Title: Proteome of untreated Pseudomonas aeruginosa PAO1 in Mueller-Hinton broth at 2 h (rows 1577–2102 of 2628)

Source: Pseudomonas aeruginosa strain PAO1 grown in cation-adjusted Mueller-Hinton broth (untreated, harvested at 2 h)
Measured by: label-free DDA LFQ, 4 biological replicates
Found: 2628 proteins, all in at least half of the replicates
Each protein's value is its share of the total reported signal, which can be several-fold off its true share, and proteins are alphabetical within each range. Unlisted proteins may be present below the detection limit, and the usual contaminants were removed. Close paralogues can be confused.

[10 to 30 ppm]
gene	protein
ambE	AMB antimetabolite synthetase AmbE
arcD	Arginine/ornithine antiporter
betI	HTH-type transcriptional regulator BetI
bioF	8-amino-7-oxononanoate synthase
cafA	Ribonuclease G
cbrA	histidine kinase
ccmA	Cytochrome c biogenesis ATP-binding export protein CcmA
ccmF	Cytochrome c-type biogenesis protein CcmF
ccmH	Cytochrome c-type biogenesis protein CcmH
chpB	protein-glutamate methylesterase
cmoB	tRNA U34 carboxymethyltransferase
coaX	Type III pantothenate kinase
cobH	Precorrin-8X methylmutase
cobI	Precorrin-2 C(20)-methyltransferase
cobJ	Precorrin-3 methylase CobJ
cobL	Precorrin-6Y C(5,15)-methyltransferase [decarboxylating]
cobN	Aerobic cobaltochelatase subunit CobN
cyaY	Iron-sulfur cluster assembly protein CyaY
cyoB	Cytochrome bo(3) ubiquinol oxidase subunit 1
cysQ	3'(2'),5'-bisphosphate nucleotidase CysQ
dauA	FAD-dependent catabolic D-arginine dehydrogenase DauA
ddlA	D-alanine--D-alanine ligase A
dinG	ATP-dependent DNA helicase DinG
dnr	Transcriptional regulator Dnr
exsD	Transcriptional antiactivator ExsD
flgI	Flagellar P-ring protein
flgK	Flagellar hook-associated protein 1
flhA	Flagellar biosynthesis protein FlhA
folA	Dihydrofolate reductase
folE1	GTP cyclohydrolase 1 1
folK	2-amino-4-hydroxy-6-hydroxymethyldihydropteridine pyrophosphokinase
fpvB	Second ferric pyoverdine receptor FpvB
fruA	protein-N(pi)-phosphohistidine--D-fructose phosphotransferase
fruK	Phosphofructokinase
ftsI	Peptidoglycan D,D-transpeptidase FtsI
ftsW	Probable peptidoglycan glycosyltransferase FtsW
fusB	Elongation factor G 2
gacA	Response regulator GacA
gacS	histidine kinase
glpK1	Glycerol kinase 1
glsA	Glutaminase
gmhB	D-glycero-beta-D-manno-heptose-1,7-bisphosphate 7-phosphatase
gph1	Phosphoglycolate phosphatase 1
hexR	HTH-type transcriptional regulator HexR
hmp	Flavohemoprotein
hmuV	Hemin import ATP-binding protein HmuV
hprA	Glycerate dehydrogenase
hudA	Pyrrole-2-carboxylic acid decarboxylase
hutU	Urocanate hydratase
ispE	4-diphosphocytidyl-2-C-methyl-D-erythritol kinase
kdpE	Two-component response regulator KdpE
kefB	Glutathione-regulated potassium-efflux system protein KefB
kup	Probable potassium transport system protein Kup
lipB	Octanoyltransferase
lpxL	Lipid A biosynthesis acyltransferase
mcpA	Methyl-accepting chemotaxis protein McpA
mcpB	Methyl-accepting chemotaxis protein McpB
metE	5-methyltetrahydropteroyltriglutamate--homocysteine methyltransferase
mexI	Probable Resistance-Nodulation-Cell Division (RND) efflux transporter
mifR	MifR
mltD	Membrane-bound lytic murein transglycosylase D
mltF	Membrane-bound lytic murein transglycosylase F
mltG	Endolytic murein transglycosylase
mmsB	3-hydroxyisobutyrate dehydrogenase
mnmE	tRNA modification GTPase MnmE
moaD	Molybdopterin synthase sulfur carrier subunit
mtgA	Biosynthetic peptidoglycan transglycosylase
mutM	Formamidopyrimidine-DNA glycosylase
mutY	Adenine DNA glycosylase
narG	nitrate reductase (quinone)
narK1	Nitrite extrusion protein 1
nfxB	HTH-type transcriptional regulator NfxB
nirJ	Pre-heme d1 synthase
nirQ	Denitrification regulatory protein NirQ
norC	Nitric oxide reductase subunit C
nosZ	Nitrous-oxide reductase
ntrC	DNA-binding transcriptional regulator NtrC
nudC	NAD-capped RNA hydrolase NudC
nudJ	Phosphatase NudJ
nuh	Nonspecific ribonucleoside hydrolase
nuoN	NADH-quinone oxidoreductase subunit N
opdH	Cis-aconitate porin OpdH
oprC	Copper transport outer membrane porin OprC
orn	Oligoribonuclease
PA0071	Sulfatase-modifying factor enzyme-like domain-containing protein
PA0076	Type VI secretion system-associated protein TagF
PA0118	2-hydroxychromene-2-carboxylate isomerase
PA0127	Water stress and hypersensitive response domain-containing protein
PA0159	Probable transcriptional regulator
PA0236	Probable transcriptional regulator
PA0285	cyclic-guanylate-specific phosphodiesterase
PA0309	DUF2059 domain-containing protein
PA0319	DNA-binding protein
PA0367	Probable transcriptional regulator
PA0380	Sulfur carrier protein ThiS
PA0461	Phospholipid/glycerol acyltransferase domain-containing protein
PA0473	Probable glutathione S-transferase
PA0487	Probable molybdenum transport regulator
PA0494	Biotin carboxylase
PA0496	Carboxyltransferase domain-containing protein
PA0534	FAD dependent oxidoreductase domain-containing protein
PA0562	Probable hydrolase
PA0583	2-amino-4-hydroxy-6-hydroxymethyldihydropteridine diphosphokinase
PA0586	SpoVR family protein
PA0615	Phage protein
PA0621	Phage tail assembly chaperone-like domain-containing protein
PA0670	UmuC domain-containing protein
PA0715	RNA-directed DNA polymerase
PA0747	methylmalonate-semialdehyde dehydrogenase (CoA acylating)
PA0756	Probable two-component response regulator
PA0799	Probable helicase
PA0834	Phospholipid/glycerol acyltransferase domain-containing protein
PA0848	Thioredoxin peroxidase
PA0859	DSBA-like thioredoxin domain-containing protein
PA0915	DUF1456 family protein
PA0919	Bacterial virulence domain-containing protein
PA0925	DUF306 domain-containing protein
PA0926	Uncharacterized protein
PA0953	Probable thioredoxin
PA1043	Collagen-like protein
PA1093	Flagellar protein FlaG
PA1122	Probable peptide deformylase
PA1123	PA1123-like domain-containing protein
PA1128	Probable transcriptional regulator
PA1160	Uncharacterized protein
PA1200	O-methyltransferase
PA1201	Probable transcriptional regulator
PA1295	YcgL domain-containing protein PA1295
PA1307	Glutamine amidotransferase type-2 domain-containing protein
PA1340	Glutamate/aspartate import permease protein GltK
PA1365	Probable siderophore receptor
PA1442	Flagellar protein FliL
PA1462	Probable plasmid partitioning protein
PA1474	Flagellar hook-length control protein-like C-terminal domain-containing protein
PA1504	Probable transcriptional regulator
PA1530	Uncharacterized protein
PA1615	Probable lipase
PA1616	Phosphohistidine phosphatase SixA
PA1618	Putative esterase PA1618
PA1624	Uncharacterized protein PA1624
PA1628	Probable 3-hydroxyacyl-CoA dehydrogenase
PA1640	PNPLA domain-containing protein
PA1641	Lipoprotein
PA1657	Type VI secretion system contractile sheath small subunit
PA1662	Probable ClpA/B-type protease
PA1752	2-dehydropantoate 2-reductase
PA1788	DUF1289 domain-containing protein
PA1807	ABC-type dipeptide transporter
PA1840	DUF1883 domain-containing protein
PA1841	YbaK/aminoacyl-tRNA synthetase-associated domain-containing protein
PA1852	DUF3509 domain-containing protein
PA1857	DUF808 domain-containing protein
PA1881	Probable oxidoreductase
PA1926	YcaO domain-containing protein
PA1941	Cytochrome c domain-containing protein
PA1966	5-carboxymethyl-2-hydroxymuconate isomerase
PA2110	Carboxyltransferase domain-containing protein
PA2114	Probable major facilitator superfamily (MFS) transporter
PA2252	Probable AGCS sodium/alanine/glycine symporter
PA2393	Probable dipeptidase
PA2402	Probable non-ribosomal peptide synthetase
PA2410	Metal ABC transporter substrate-binding protein
PA2412	MbtH-like domain-containing protein
PA2482	Probable cytochrome c
PA2530	Metalloprotease TldD/E C-terminal domain-containing protein
PA2543	Translocation and assembly module subunit TamA
PA2551	Probable transcriptional regulator
PA2604	Uncharacterized protein PA2604
PA2609	Glycosyl transferase family 3 N-terminal domain-containing protein
PA2727	Protein kinase domain-containing protein
PA2728	Uncharacterized protein
PA2729	Uncharacterized protein
PA2730	HrgA protein
PA2797	STAS domain-containing protein
PA2858	ABC3 transporter permease C-terminal domain-containing protein
PA2864	DoxX family protein
PA2871	Acyl-CoA thioesterase II
PA2875	AAA family ATPase
PA2902	Solute-binding protein family 3/N-terminal domain-containing protein
PA2927	Alpha/beta hydrolase
PA2942	Probable magnesium chelatase
PA2972	7-methyl-GTP pyrophosphatase
PA3056	HTH cro/C1-type domain-containing protein
PA3070	MoxR family ATPase
PA3106	Uncharacterized oxidoreductase PA3106
PA3123	RidA family protein
PA3185	Putative glucose-6-phosphate 1-epimerase
PA3199	YrdC-like domain-containing protein
PA3211	Probable permease of ABC transporter
PA3214	ABC-type transport auxiliary lipoprotein component domain-containing protein
PA3226	Probable hydrolase
PA3228	Probable ATP-binding/permease fusion ABC transporter
PA3327	Probable non-ribosomal peptide synthetase
PA3346	Probable two-component response regulator
PA3347	STAS domain-containing protein
PA3352	Flagellar protein FlgN
PA3402	Multidrug resistance protein MdtA-like barrel-sandwich hybrid domain-containing protein
PA3470	Nudix hydrolase domain-containing protein
PA3483	DUF4349 domain-containing protein
PA3567	Zinc-type alcohol dehydrogenase-like protein
PA3623	Lipoprotein NlpD/LppB homolog
PA3628	S-formylglutathione hydrolase
PA3631	Selenium metabolism membrane protein YedE/FdhT
PA3649	Putative zinc metalloprotease PA3649
PA3685	tRNA threonylcarbamoyladenosine biosynthesis protein TsaB
PA3690	P-type Zn(2+) transporter
PA3712	Tellurite resistance TerB family protein
PA3717	Peptidyl-prolyl cis-trans isomerase
PA3730	DUF1449 family protein
PA3762	NGG1p interacting factor NIF3
PA3793	DUF5629 domain-containing protein
PA3794	Uncharacterized protein
PA3797	Omega-amidase YafV
PA3827	LPS export ABC transporter permease LptG
PA3846	Isochorismatase-like domain-containing protein
PA3850	DUF1963 domain-containing protein
PA3891	Quaternary amine transport ATP-binding protein
PA3895	Probable transcriptional regulator
PA3896	Probable 2-hydroxyacid dehydrogenase
PA3920	P-type Cu(2+) transporter
PA3923	DUF1302 domain-containing protein
PA3932	Probable transcriptional regulator
PA3961	Probable ATP-dependent helicase
PA3978	Sel1 repeat family protein
PA4010	Putative 3-methyladenine DNA glycosylase
PA4035	FecR protein domain-containing protein
PA4069	dTDP-4-dehydrorhamnose reductase
PA4106	UPF0276 protein PA4106
PA4200	Metallo-beta-lactamase domain-containing protein
PA4223	Probable ATP-binding component of ABC transporter
PA4233	Probable major facilitator superfamily (MFS) transporter
PA4286	BPL/LPL catalytic domain-containing protein
PA4361	Probable oxidoreductase
PA4374	Probable Resistance-Nodulation-Cell Division (RND) efflux membrane fusion protein
PA4381	Probable two-component response regulator
PA4452	STAS domain-containing protein
PA4455	Intermembrane phospholipid transport system permease protein MlaE
PA4487	DUF2135 domain-containing protein
PA4498	Probable metallopeptidase
PA4500	Dipeptide-binding protein
PA4564	CreA protein
PA4574	UPF0114 protein PA4574
PA4578	DUF3015 domain-containing protein
PA4579	Uncharacterized protein
PA4607	DUF3015 domain-containing protein
PA4616	Probable c4-dicarboxylate-binding protein
PA4631	NAD-dependent epimerase/dehydratase domain-containing protein
PA4679	Protein TonB
PA4698	YqcC-like domain-containing protein
PA4769	Pyruvate dehydrogenase complex repressor
PA4785	Probable acyl-CoA thiolase
PA4840	SUI1 domain-containing protein
PA4843	diguanylate cyclase
PA4873	Probable heat-shock protein
PA4874	Phosphate starvation-inducible protein
PA4880	ferroxidase
PA4887	Probable major facilitator superfamily (MFS) transporter
PA4928	UPF0313 protein PA4928
PA4948	tRNA threonylcarbamoyladenosine biosynthesis protein TsaE
PA4955	HDOD domain-containing protein
PA5002	Uncharacterized protein
PA5003	GNAT family N-acetyltransferase
PA5006	Serine/threonine protein kinase
PA5028	AAA domain-containing protein
PA5062	Polyhydroxyalkanoic acid system protein
PA5073	UPF0158 protein PA5073
PA5074	Probable ATP-binding component of ABC transporter
PA5135	Divergent polysaccharide deacetylase family protein
PA5152	Probable ATP-binding component of ABC transporter
PA5176	Nudix hydrolase domain-containing protein
PA5208	TIGR00153 family protein
PA5233	Flagellar protein FliL
PA5234	Probable oxidoreductase
PA5291	Probable choline transporter
PA5346	HDOD domain-containing protein
PA5362	HlyC/CorC family transporter
PA5376	Probable ATP-binding component of ABC transporter
PA5428	Probable transcriptional regulator
PA5440	Probable peptidase
PA5455	Glycosyltransferase
PA5459	Methyltransferase type 11 domain-containing protein
PA5498	High-affinity zinc uptake system protein ZnuA
PA5509	N-formylglutamate amidohydrolase
PA5519	HotDog ACOT-type domain-containing protein
PA5523	Probable aminotransferase
pabB	aminodeoxychorismate synthase
parS	histidine kinase
pbpA	Peptidoglycan D,D-transpeptidase MrdA
pcaR	Transcriptional regulator PcaR
pchP	Phosphorylcholine phosphatase
pdxA	4-hydroxythreonine-4-phosphate dehydrogenase
pfpI	Protease PfpI
phoP	Two-component response regulator PhoP
phuT	Heme-transport protein, PhuT
phzB1	Phenazine biosynthesis protein PhzB1
pigA	Heme oxygenase PigA
pilU	Type IV pilus ATPase PilU
pilW	Type 4 fimbrial biogenesis protein PilW
pilZ	Type 4 fimbrial biogenesis protein PilZ
piuC	PKHD-type hydroxylase PiuC
pmrA	Response regulator protein PmrA
pmrB	Sensor protein kinase PmrB
pncB2	Nicotinate phosphoribosyltransferase 2
ppc	Phosphoenolpyruvate carboxylase
prmC	Release factor glutamine methyltransferase
pslA	PslA
pslF	PslF
pth	Peptidyl-tRNA hydrolase
purN	Phosphoribosylglycinamide formyltransferase
pvdF	phosphoribosylglycinamide formyltransferase 1
pvdO	PvdO
queC	7-cyano-7-deazaguanine synthase
recF	DNA replication and repair protein RecF
recG	ATP-dependent DNA helicase RecG
rep	ATP-dependent DNA helicase Rep
ribC	Riboflavin synthase
rlmG	Ribosomal RNA large subunit methyltransferase G
rlmM	Ribosomal RNA large subunit methyltransferase M
rluA	Dual-specificity RNA pseudouridine synthase RluA
rluE	Ribosomal large subunit pseudouridine synthase E
rocA1	Two-component response regulator RocA1
rrmA	rRNA methyltransferase
rsgA	Small ribosomal subunit biogenesis GTPase RsgA
rsmJ	Ribosomal RNA small subunit methyltransferase J
rtcB	
rtcR	Transcriptional regulator RtcR
ruvB	Holliday junction branch migration complex subunit RuvB
sbcC	Nuclease SbcCD subunit C
sctF	Type 3 secretion system needle filament protein
sdhE	FAD assembly factor SdhE
selA	L-seryl-tRNA(Sec) selenium transferase
senC	SenC
sigX	ECF sigma factor SigX
smc	Chromosome partition protein Smc
spuH	Putrescine transport system permease protein PotI
thiE	Thiamine-phosphate synthase
tonB	Protein TonB
tpbB	Diguanylate cyclase TpbB
truA	tRNA pseudouridine synthase A
trxB2	Thioredoxin reductase
tsaC	Threonylcarbamoyl-AMP synthase
tse5	Toxin protein Tse5
tsi7	Immune protein Tsi7
tssA1	Type VI secretion system component TssA1
tssF1	Type VI secretion system component TssF1
tusC	Protein TusC homolog
tusD	Sulfurtransferase TusD homolog
UPI00006D864A	
UPI000188FF2B	
UPI000188FFC0	
UPI000188FFEE	
ureC	Urease subunit alpha
vgrG1a	Type VI secretion system spike protein VgrG1a
waaA	3-deoxy-D-manno-octulosonic acid transferase
waaP	Lipopolysaccharide core heptose(I) kinase WaaP
wbpK	Probable NAD-dependent epimerase/dehydratase WbpK
xdhB	Xanthine dehydrogenase
xerD	Tyrosine recombinase XerD
yacG	DNA gyrase inhibitor YacG
ybeY	Endoribonuclease YbeY

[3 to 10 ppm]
gene name	description
arnT	Undecaprenyl phosphate-alpha-4-amino-4-deoxy-L-arabinose arabinosyl transferase
atuR	Repressor of atu genes
bfiS	histidine kinase
bifA	cyclic-guanylate-specific phosphodiesterase
bioD	ATP-dependent dethiobiotin synthetase BioD
braE	High-affinity branched-chain amino acid transport system permease protein BraE
carR	Response regulator protein CarR
cobD	Cobalamin biosynthesis protein CobD
csrA	Translational regulator CsrA
desA	Delta-9 fatty acid desaturase, DesA
dgt2	Deoxyguanosinetriphosphate triphosphohydrolase-like protein
dusA	tRNA-dihydrouridine(20/20a) synthase
dusC	tRNA-dihydrouridine(16) synthase
fleS	Sensor protein kinase FleS
glnD	Bifunctional uridylyltransferase/uridylyl-removing enzyme
gntR	HTH-type transcriptional regulator GntR
gpuA	Guanidinopropionase
greB	Transcription elongation factor GreB
holC	DNA polymerase III subunit chi
hutG	N-formylglutamate deformylase
icp	Inhibitor of cysteine peptidase
katB	Catalase
ldhA	D-lactate dehydrogenase (Fermentative)
mcpN	Methyl-accepting chemotaxis protein McpN
mexE	Resistance-Nodulation-Cell Division (RND) multidrug efflux membrane fusion protein MexE
mraZ	Transcriptional regulator MraZ
mttC	Secretion protein MttC
murU	N-acetylmuramate alpha-1-phosphate uridylyltransferase
nadD	Probable nicotinate-nucleotide adenylyltransferase
narH	nitrate reductase (quinone)
narL	Two-component response regulator NarL
nhaP	Na(+)/H(+) antiporter NhaP
ohrR	OhrR
PA0065	5'-nucleotidase
PA0072	Uncharacterized protein
PA0328	Autotransporter domain-containing protein
PA0467	GST N-terminal domain-containing protein
PA0502	Probable biotin biosynthesis protein bioH
PA0920	Phosphatidylglycerol lysyltransferase
PA1015	HTH-type transcriptional repressor AllR
PA1023	Probable short-chain dehydrogenase
PA1039	UPF0225 protein PA1039
PA1047	Probable esterase
PA1075	DUF2288 domain-containing protein
PA1090	MobA-like NTP transferase domain-containing protein
PA1103	Flagellar assembly protein FliH
PA1132	Uncharacterized protein
PA1164	tRNA threonylcarbamoyladenosine dehydratase
PA1170	TerC family protein
PA1296	Probable 2-hydroxyacid dehydrogenase
PA1323	DUF883 domain-containing protein
PA1377	N-acetyltransferase domain-containing protein
PA1417	Probable decarboxylase
PA1466	Glutathione S-transferase
PA1521	Guanine deaminase
PA1572	ATP-NAD kinase
PA1611	Sensory/regulatory protein RpfC
PA1644	Flavin reductase like domain-containing protein
PA1675	Smr domain-containing protein
PA1741	GST N-terminal domain-containing protein
PA1825	Transmembrane protein
PA1831	Histidine phosphatase family protein
PA1842	DUF469 domain-containing protein
PA1940	catalase
PA1944	ATP-grasp domain-containing protein
PA2019	Resistance-Nodulation-Cell Division (RND) multidrug efflux membrane fusion protein
PA2049	Alkaline phosphatase family protein
PA2184	Uncharacterized protein
PA2229	MOSC domain-containing protein
PA2301	YbaK/aminoacyl-tRNA synthetase-associated domain-containing protein
PA2345	FAD/NAD(P)-binding domain-containing protein
PA2366	Uricase PuuD
PA2417	Probable transcriptional regulator
PA2449	HTH-type transcriptional regulatory protein TyrR
PA2528	Probable Resistance-Nodulation-Cell Division (RND) efflux membrane fusion protein
PA2533	Probable sodium:alanine symporter
PA2536	Probable phosphatidate cytidylyltransferase
PA2542	Translocation and assembly module TamB C-terminal domain-containing protein
PA2559	DUF4946 domain-containing protein
PA2572	Probable two-component response regulator
PA2662	Short-chain dehydrogenase
PA2705	VWA domain-containing protein
PA2801	Acyl-CoA thioesterase
PA2813	Glutathione S-transferase GstB
PA2841	Enoyl-CoA hydratase EchA19
PA2993	FAD:protein FMN transferase
PA3009	Uncharacterized protein
PA3023	Probable lipid kinase YegS-like
PA3081	DUF1329 domain-containing protein
PA3239	VacJ family lipoprotein
PA3260	Probable transcriptional regulator
PA3268	Probable TonB-dependent receptor
PA3301	Serine aminopeptidase S33 domain-containing protein
PA3317	Outer membrane lipoprotein
PA3415	Dihydrolipoamide acetyltransferase component of pyruvate dehydrogenase complex
PA3417	Pyruvate dehydrogenase E1 component subunit alpha
PA3460	Probable acetyltransferase
PA3465	Major facilitator superfamily (MFS) profile domain-containing protein
PA3469	Bacterial bifunctional deaminase-reductase C-terminal domain-containing protein
PA3575	Cytochrome b561 bacterial/Ni-hydrogenase domain-containing protein
PA3668	Fe-S metabolism associated domain-containing protein
PA3670	Uncharacterized protein
PA3672	Probable ATP-binding component of ABC transporter
PA3677	Probable Resistance-Nodulation-Cell Division (RND) efflux membrane fusion protein
PA3678	Probable transcriptional regulator
PA3699	Probable transcriptional regulator
PA3733	CoA transferase
PA3754	Nudix hydrolase domain-containing protein
PA3760	phosphoenolpyruvate--protein phosphotransferase
PA3924	Probable medium-chain acyl-CoA ligase
PA3952	DUF2076 domain-containing protein
PA4029	VTT domain-containing protein
PA4181	B3/B4 tRNA-binding domain-containing protein
PA4278	SPOR domain-containing protein
PA4320	Protein-glutamine gamma-glutamyltransferase-like C-terminal domain-containing protein
PA4323	DUF58 domain-containing protein
PA4396	Probable two-component response regulator
PA4401	Probable glutathione S-transferase
PA4608	Cyclic diguanosine monophosphate-binding protein PA4608
PA4618	XdhC family protein
PA4620	2Fe-2S ferredoxin-type domain-containing protein
PA4643	Secreted protein
PA4786	Probable short-chain dehydrogenase
PA4830	Thioesterase domain-containing protein
PA4933	Transmembrane protein
PA5120	Secreted protein
PA5137	Solute-binding protein family 3/N-terminal domain-containing protein
PA5187	3-methylmercaptopropionyl-CoA dehydrogenase
PA5231	Probable ATP-binding/permease fusion ABC transporter
PA5286	YjbQ family protein
PA5314	(S)-ureidoglycine aminohydrolase cupin domain-containing protein
PA5471	3'-phosphate/5'-hydroxy nucleic acid ligase
PA5484	histidine kinase
PA5518	Probable potassium efflux transporter
PA5545	C4-dicarboxylate ABC transporter
pchC	Pyochelin biosynthetic protein PchC
pdxY	Pyridoxal kinase PdxY
pilI	Protein PilI
pilX	Type 4 fimbrial biogenesis protein PilX
pilY2	Type 4 fimbrial biogenesis protein PilY2
prpD	2-methylcitrate dehydratase
pscE	Type 3 secretion system chaperone PscE
pvdD	Pyoverdine synthetase D
pxpA3	5-oxoprolinase subunit A 3
rbsK	Ribokinase
rbsR	Ribose operon repressor RbsR
recC	RecBCD enzyme subunit RecC
recJ	Single-stranded-DNA-specific exonuclease RecJ
recN	DNA repair protein RecN
rimK	Probable alpha-L-glutamate ligase
rodA	Peptidoglycan glycosyltransferase MrdB
sbcD	Nuclease SbcCD subunit D
ssuB1	Aliphatic sulfonates import ATP-binding protein SsuB 1
tesA	Esterase TesA
tonB3	TonB3
tse4	Toxin protein Tse4
ubiA	4-hydroxybenzoate octaprenyltransferase
ubiC	Probable chorismate pyruvate-lyase
ubiU	Ubiquinone biosynthesis protein UbiU
ubiX	Flavin prenyltransferase UbiX
UPI0000396401	
UPI000188FACA	
UPI000188FC9F	
vgrG1b	Type VI secretion system spike protein VgrG1b
wspR	diguanylate cyclase
xseA	Exodeoxyribonuclease 7 large subunit